**5568914, Uncharacterized protein, Aedes aegypti**

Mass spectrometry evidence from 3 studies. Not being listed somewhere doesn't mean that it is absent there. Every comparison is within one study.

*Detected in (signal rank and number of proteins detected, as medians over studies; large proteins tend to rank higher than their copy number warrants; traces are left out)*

- Aag-2 cells (Aedes aegypti with Chikungunya virus)	no. 810 of 1300 (1 study)
- Aag-2 cells	no. 880 of 1400 (1 study)
- testis (Aedes aegypti with Wolbachia pipientis)	no. 1400 of 2400 (1 study)
- midgut	no. 1700 of 2900 (1 study)